## PRPS2 Ribose-phosphate pyrophosphokinase 2, Homo sapiens (entries 1 to 252 of 757)

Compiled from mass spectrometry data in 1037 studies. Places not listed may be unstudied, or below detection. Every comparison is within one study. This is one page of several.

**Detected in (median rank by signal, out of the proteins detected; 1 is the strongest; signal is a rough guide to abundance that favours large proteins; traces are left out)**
* ALL-SIL cells: rank 180 of 3300 (1 study)
* colon cancer cells: rank 280 of 6100 (1 study)
* DKFZ-BT66 cells: rank 290 of 5700 (1 study)
* Merkel cell carcinoma xenograft tumor (Homo sapiens with Mus musculus): rank 410 of 11000 (1 study)
* DKFZ-BT40 cells: rank 310 of 5600 (1 study)
* stem cell-derived cardiomyocyte aggregates: rank 270 of 4000 (1 study)
* testis: rank 270 of 3900 (2 studies, 93 to 450)
* lymphoma cell lines: rank 430 of 9100 (1 study)
* H1792 cells: rank 250 of 2900 (1 study)
* LOUCY cells: rank 320 of 3600 (1 study)
* adrenal medulla: rank 260 of 2400 (1 study)
* HMy2.C1R cells: rank 490 of 7700 (1 study)
* MDA-MB-415 cells: rank 360 of 4000 (1 study)
* PeTa cells: rank 360 of 3700 (1 study)
* ACHN cells: rank 360 of 3400 (1 study)
* HPB-ALL cells: rank 360 of 3200 (1 study)
* LS1034 cells: rank 570 of 7900 (1 study)
* HPNE cells: rank 450 of 4900 (1 study)
* trophectoderm-like cells: rank 630 of 8600 (1 study)
* MKL-1 cells (Homo sapiens with Merkel cell polyomavirus): rank 430 of 3900 (1 study)
* Ishikawa cells: rank 510 of 5400 (2 studies, 410 to 600)
* KCNR cells: rank 650 of 8700 (1 study)
* SEM cells: rank 630 of 8100 (1 study)
* semen: rank 300 of 1800 (1 study)
* MOLT-16 cells: rank 410 of 3400 (1 study)
* CD34+ hematopoietic stem/progenitor cells: rank 620 of 7000 (1 study)
* P12-ICHIKAWA cells: rank 430 of 3300 (1 study)
* PEER cells: rank 440 of 3400 (1 study)
* MAST109 cells: rank 720 of 8700 (1 study)
* CCRF-CEM cells: rank 470 of 3600 (1 study)
* KARPAS-45 cells: rank 450 of 3400 (1 study)
* mobilized peripheral blood CD34+ cells: rank 720 of 8300 (1 study)
* HSB-2 cells: rank 460 of 3300 (1 study)
* GAMG cells: rank 680 of 7400 (1 study)
* MKN cells: rank 380 of 2200 (1 study)
* C-28/I2 cells: rank 500 of 3800 (1 study)
* bronchoalveolar lavage fluid: rank 560 of 4600 (1 study)
* enteroids: rank 660 of 6300 (1 study)
* LS174T cells: rank 500 of 3500 (1 study)
* HCC1937 cells: rank 540 of 4100 (1 study)
* Caki-2 cells: rank 490 of 3300 (1 study)
* rectal cancer: rank 550 of 4000 (1 study)
* Mast97 cells: rank 810 of 8700 (1 study)
* MOLT-4 cells: rank 650 of 5600 (2 studies, 480 to 820)
* BT-20 cells: rank 680 of 6000 (2 studies, 440 to 920)
* MIA PaCa-2 cells: rank 640 of 5000 (12 studies, middle half 360 to 890)
* BJ-5ta cells: rank 730 of 6400 (1 study)
* CD8+ T cells: rank 520 of 2800 (2 studies, 280 to 760)
* RCC4 cells: rank 790 of 6300 (1 study)
* BT40 cells: rank 680 of 4600 (1 study)
* intestinal epithelial cell monolayers: rank 740 of 5500 (1 study)
* EGI-1 cells: rank 780 of 5800 (1 study)
* WPMY-1 cells: rank 570 of 3100 (1 study)
* HMC3 cells: rank 940 of 8200 (1 study)
* HaCaT cells: rank 720 of 4900 (6 studies, 540 to 2000)
* glioblastoma tumor: rank 590 of 3100 (1 study)
* A2780 cells: rank 900 of 7300 (3 studies, 690 to 2100)
* hematopoietic stem cells: rank 630 of 3500 (1 study)
* WM239A cells: rank 910 of 7200 (1 study)
* tonsil: rank 760 of 5000 (1 study)
* T24 cells: rank 810 of 5700 (3 studies, 710 to 2100)
* U-87 MG cells: rank 940 of 7400 (3 studies, 840 to 1600)
* KM12L4a cells: rank 820 of 5600 (1 study)
* OV81.2 cells: rank 930 of 7200 (1 study)
* SW48 cells: rank 650 of 3400 (1 study)
* MFM223 and MDA-MB-231 cells: rank 950 of 6900 (1 study)
* retina: rank 530 of 2100 (1 study)
* OPM-2 cells: rank 1100 of 8100 (1 study)
* BT-474 cells: rank 900 of 5800 (4 studies, 510 to 1500)
* AMO-1 cells: rank 740 of 3900 (2 studies, 470 to 1000)
* Jurkat cells: rank 830 of 5000 (18 studies, middle half 510 to 1200)
* Panc-1 cells: rank 910 of 5900 (7 studies, 210 to 2600)
* NCI-H1650 cells: rank 690 of 3300 (1 study)
* OE19 cells: rank 680 of 3200 (1 study)
* leukemic stem/progenitor cells: rank 1100 of 7800 (1 study)
* intestine: rank 610 of 2600 (1 study)
* ECRF24 cells: rank 690 of 3300 (1 study)
* Caki-1 cells: rank 580 of 2300 (2 studies, 390 to 760)
* SW480 cells: rank 970 of 6500 (9 studies, middle half 620 to 1500)
* jejunal enteroids: rank 990 of 6700 (1 study)
* HBEC3-KT cells: rank 850 of 4600 (1 study)
* NCI-H660 cells: rank 1200 of 9500 (1 study)
* GP2d cells: rank 1000 of 6200 (1 study)
* SU-DIPGXIII cells: rank 650 of 2600 (1 study)
* imBMEP-A cells: rank 760 of 3500 (1 study)
* lymphoblastoid cells: rank 780 of 3600 (2 studies, 710 to 840)
* reticulocytes: rank 440 of 1200 (1 study)
* colon organoids: rank 750 of 3300 (3 studies, 610 to 1200)
* HCCLM3 cells: rank 1000 of 5800 (1 study)
* SW620 cells: rank 930 of 5000 (6 studies, 350 to 1900)
* HPAF-II cells: rank 930 of 4900 (1 study)
* HFFF2 cells (Homo sapiens with Human betaherpesvirus 5): rank 1100 of 6800 (1 study)
* urothelial tumor cells: rank 820 of 3700 (1 study)
* sperm: rank 780 of 3300 (8 studies, middle half 490 to 1000)
* JSQ-3 cells: rank 780 of 3300 (1 study)
* colorectal tumor: rank 870 of 4000 (5 studies, 670 to 1000)
* pleura: rank 1000 of 5500 (1 study)
* SW1990 cells: rank 1200 of 7000 (1 study)
* RPE1 cells: rank 940 of 4600 (3 studies, 660 to 2000)
* RD cells: rank 1200 of 7700 (2 studies, 1200 to 1300)
* SQ20B cells: rank 800 of 3200 (1 study)
* AGS cells: rank 1000 of 5300 (3 studies, 830 to 1300)
* SCC61 cells: rank 810 of 3300 (1 study)
* RPMI-8226 cells: rank 1100 of 6200 (2 studies, 170 to 2100)
* keratinocytes: rank 910 of 4100 (6 studies, 600 to 1300)
* U251 cells: rank 1100 of 5400 (3 studies, 660 to 1300)
* brain organoids (Homo sapiens with Oropouche virus): rank 1000 of 5200 (1 study)
* HT-29 cells: rank 1200 of 7500 (5 studies, 570 to 3800)
* melanoma: rank 1200 of 7300 (1 study)
* NCI-H1568 cells: rank 1200 of 7200 (1 study)
* HFFF2 cells: rank 1200 of 6700 (1 study)
* A549 cells (Homo sapiens with Severe acute respiratory syndrome coronavirus 2): rank 870 of 3600 (3 studies, 800 to 1800)
* articular chondrocytes: rank 1200 of 7200 (1 study)
* follicular fluid: rank 460 of 980 (1 study)
* bone marrow reticulocytes: rank 620 of 1700 (1 study)
* NCI-H1975 cells: rank 1100 of 5500 (2 studies, 840 to 1400)
* CD4+ T cells: rank 1100 of 5200 (4 studies, 720 to 2800)
* 143B cells: rank 1000 of 4500 (1 study)
* DLD-1 cells: rank 920 of 3800 (9 studies, middle half 660 to 1100)
* U1 cells (Homo sapiens with Human immunodeficiency virus 1): rank 1200 of 6400 (1 study)
* colon goblet cells: rank 1200 of 6800 (1 study)
* GSC456 glioblastoma stem cells: rank 1300 of 7000 (1 study)
* MDA-MB-468 cells: rank 1100 of 5600 (5 studies, 620 to 1600)
* H1975 cells: rank 840 of 3000 (1 study)
* LP-1 cells: rank 1400 of 8100 (1 study)
* B-ALL cells: rank 660 of 1800 (1 study)
* T-ALL cells: rank 1100 of 4800 (2 studies, 830 to 1300)
* prostate cancer organoids: rank 1300 of 7100 (1 study)
* PSN1 cells: rank 1500 of 8900 (1 study)
* SUP-T1 cells: rank 810 of 2700 (2 studies, 460 to 1200)
* low-grade serous ovarian cancer cells: rank 910 of 3400 (1 study)
* bronchial epithelial cells (Homo sapiens with Severe acute respiratory syndrome-related coronavirus): rank 1200 of 5400 (1 study)
* A375 cells: rank 1200 of 6000 (13 studies, middle half 910 to 1600)
* pancreatic cancer cells: rank 1300 of 7000 (2 studies, 840 to 1800)
* Huh1 cells: rank 1200 of 5900 (2 studies, 1100 to 1300)
* Huh7 cells: rank 1300 of 6700 (6 studies, 720 to 6000)
* VCaP cells: rank 1300 of 6300 (2 studies, 1100 to 1400)
* 92-1 cells: rank 870 of 2900 (1 study)
* urothelial tumoroids: rank 990 of 3800 (1 study)
* JeKo-1 cells: rank 1200 of 5500 (1 study)
* LX-2 cells: rank 1400 of 7300 (2 studies, 1300 to 1500)
* skin organoid epidermis: rank 1400 of 7100 (1 study)
* MV4-11 cells: rank 1300 of 6700 (5 studies, 610 to 2100)
* renal proximal tubular epithelial cells (Homo sapiens with BK polyomavirus): rank 1400 of 7500 (1 study)
* glioblastoma stem cells: rank 960 of 3400 (1 study)
* glioma stem cells: rank 1400 of 7000 (3 studies, 1300 to 3600)
* iPSC-derived microglia: rank 1300 of 6500 (3 studies, 880 to 2600)
* bronchial epithelial cells (Homo sapiens with Severe acute respiratory syndrome coronavirus 2): rank 1200 of 5400 (1 study)
* urothelial cells: rank 1400 of 7500 (1 study)
* HEK293 cells: rank 1200 of 5400 (47 studies, middle half 770 to 2000)
* breast tumor: rank 1200 of 5000 (2 studies, 920 to 1400)
* LS180 cells: rank 1800 of 11000 (1 study)
* urothelial cells (Homo sapiens with BK polyomavirus): rank 1500 of 7500 (1 study)
* SW1463 cells: rank 1600 of 8600 (1 study)
* renal proximal tubular epithelial cells: rank 1500 of 7500 (1 study)
* MOLM-13 cells: rank 1500 of 7600 (2 studies, 850 to 2100)
* tumor pericytes: rank 1300 of 5600 (1 study)
* NB1 cells: rank 1600 of 8300 (2 studies, 660 to 2500)
* COR-L24 cells: rank 1600 of 8500 (1 study)
* exocrine pancreas parenchyma: rank 1300 of 5900 (1 study)
* RPTEC/TERT1 cells: rank 1000 of 3300 (2 studies, 520 to 1500)
* SUIT-2.028 cells: rank 720 of 1700 (1 study)
* B cells: rank 1200 of 4900 (2 studies, 350 to 2100)
* colon mucosa: rank 1100 of 3700 (4 studies, 1000 to 1900)
* UPMM3 cells: rank 990 of 3200 (1 study)
* HL-60 cells: rank 1300 of 5500 (4 studies, 800 to 1800)
* A549-ACE2 cells (Homo sapiens with Severe acute respiratory syndrome coronavirus 2): rank 1300 of 5700 (3 studies, 1300 to 1700)
* CHLA-266 cells: rank 920 of 2700 (1 study)
* RKO cells: rank 1300 of 5200 (9 studies, middle half 860 to 1600)
* K562 cells: rank 1400 of 6400 (20 studies, middle half 950 to 1800)
* SK-MEL-147 cells: rank 1600 of 8000 (1 study)
* microglia: rank 1500 of 7200 (1 study)
* A375R cells: rank 1400 of 5600 (1 study)
* ovarian tumor: rank 1500 of 7300 (3 studies, 1300 to 3200)
* Panc 10.05 cells: rank 1300 of 5500 (1 study)
* KM12 cells: rank 1300 of 5500 (2 studies, 430 to 2300)
* A549-ACE2 cells (Homo sapiens with Severe acute respiratory syndrome-related coronavirus): rank 1400 of 5700 (1 study)
* organotypic epidermis: rank 1500 of 6700 (1 study)
* HCT116 cells: rank 1300 of 5100 (32 studies, middle half 910 to 1800)
* PL-21 cells: rank 1400 of 5700 (1 study)
* C1R cells: rank 870 of 2200 (1 study)
* EBC-1 cells: rank 1500 of 7100 (1 study)
* EA.hy926 cells: rank 1600 of 7900 (2 studies, 840 to 2500)
* LM3 cells: rank 1300 of 5300 (1 study)
* SNU-C5 cells (Homo sapiens with Escherichia coli): rank 1800 of 9100 (1 study)
* nasal epithelium ALI culture: rank 1200 of 4300 (1 study)
* MCF7-TR cells: rank 1000 of 3100 (1 study)
* PC-3 cells: rank 1400 of 5800 (8 studies, middle half 1200 to 2000)
* myoblasts: rank 840 of 2000 (1 study)
* MM.1S cells: rank 1400 of 5600 (8 studies, middle half 870 to 1800)
* MCF7 and T47D cells: rank 1600 of 7400 (1 study)
* H460 cells: rank 1300 of 4800 (2 studies, 1100 to 1500)
* oral squamous cell carcinoma: rank 1300 of 4600 (1 study)
* A431 cells: rank 1500 of 6200 (4 studies, 1200 to 3000)
* HEK293T cells: rank 1400 of 5300 (41 studies, middle half 1100 to 1900)
* macrophages: rank 1200 of 3900 (1 study)
* nasal epithelium ALI culture (Homo sapiens with Severe acute respiratory syndrome coronavirus 2): rank 1300 of 4300 (1 study)
* SNU-C5 cells: rank 1700 of 8000 (1 study)
* fibroblasts (Homo sapiens with human cytomegalovirus): rank 1600 of 6600 (1 study)
* cultured cancer cells: rank 1800 of 8300 (1 study)
* A549-ACE2 cells: rank 1500 of 5700 (3 studies, 1300 to 1900)
* iPSC-derived retinal pigment epithelium: rank 1700 of 7600 (1 study)
* NCI-H838 cells: rank 1100 of 3100 (1 study)
* fibroblasts (Homo sapiens with Murine respirovirus): rank 1700 of 7300 (1 study)
* T47D cells: rank 1300 of 4300 (8 studies, middle half 960 to 1800)
* UPMD2 cells: rank 1100 of 3200 (1 study)
* ocular surface: rank 790 of 1600 (1 study)
* HFF-1 cells: rank 1600 of 6500 (2 studies, 1400 to 1800)
* UPMM2 cells: rank 1100 of 3000 (1 study)
* MCF-7 cells: rank 1300 of 4600 (31 studies, middle half 860 to 1900)
* ovarian carcinoma: rank 1300 of 4400 (1 study)
* HFFF-TERT fibroblasts (Homo sapiens with human cytomegalovirus): rank 1500 of 5800 (1 study)
* tear fluid: rank 1100 of 3000 (5 studies, 590 to 1100)
* JHOC-5 cells: rank 1700 of 6900 (2 studies, 630 to 2700)
* skin: rank 1000 of 2700 (7 studies, 140 to 2200)
* tumor-associated macrophages: rank 1400 of 4700 (2 studies, 980 to 1800)
* NUGC cells: rank 960 of 2200 (1 study)
* A549 cells (Homo sapiens with Influenza A virus): rank 1700 of 7100 (4 studies, 1300 to 2600)
* naive T cells: rank 1500 of 5400 (1 study)
* WaGa cells (Homo sapiens with Merkel cell polyomavirus): rank 1300 of 4200 (1 study)
* A549 cells: rank 1600 of 6300 (28 studies, middle half 1000 to 2200)
* kidney cortex: rank 1600 of 6200 (1 study)
* platelets: rank 1200 of 3300 (6 studies, 840 to 1500)
* SIG-M5 cells: rank 1600 of 5800 (1 study)
* HAP1 cells: rank 1700 of 7100 (10 studies, middle half 1200 to 2200)
* esophagus: rank 1300 of 4100 (2 studies, 1200 to 1400)
* Ramos cells: rank 1400 of 4500 (5 studies, 990 to 2000)
* HT-1080 cells: rank 1500 of 5000 (5 studies, 580 to 1900)
* MelJuso cells: rank 1200 of 3400 (1 study)
* ML-2 cells: rank 1600 of 5800 (1 study)
* SH-SY5Y cells: rank 1800 of 7300 (14 studies, middle half 1300 to 2300)
* colon: rank 1400 of 4400 (5 studies, 770 to 1800)
* podocytes: rank 1100 of 2900 (1 study)
* EOL-1 cells: rank 1600 of 5900 (1 study)
* NCI-H2030 cells: rank 1700 of 6500 (2 studies, 1600 to 1700)
* primary hepatocytes: rank 1500 of 5400 (2 studies, 1100 to 2000)
* myotubes: rank 1200 of 3500 (2 studies, 940 to 1600)
* monocyte-derived macrophages: rank 1500 of 5000 (8 studies, middle half 1300 to 1700)
* MO3.13 cells: rank 870 of 1600 (1 study)
* IMR-90 cells: rank 1900 of 7500 (1 study)
* head and neck squamous cell carcinoma tumor: rank 2100 of 9200 (1 study)
* blood platelets: rank 1100 of 2600 (4 studies, 1100 to 1400)
* BT-549 cells: rank 1700 of 5900 (4 studies, 930 to 2100)
* transplanted colon organoids: rank 1500 of 4700 (1 study)
* air-liquid interface bronchial epithelial cultures (Homo sapiens with Rhinovirus C): rank 950 of 1900 (1 study)
* KG-1a cells: rank 1700 of 6000 (1 study)
* alveolar type 2 epithelial cells: rank 1100 of 2600 (1 study)
* AsPC-1 cells: rank 1600 of 5300 (2 studies, 1100 to 2100)
* stem cell-derived islets: rank 1500 of 4700 (1 study)
* induced pluripotent stem cells: rank 1900 of 7700 (14 studies, middle half 1000 to 2500)
* HGEK-16 gingival keratinocytes (Homo sapiens with Aggregatibacter aphrophilus with Aggregatibacter actinomycetemcomitans): rank 1300 of 3300 (1 study)
* H441 cells: rank 1900 of 7600 (3 studies, 980 to 2100)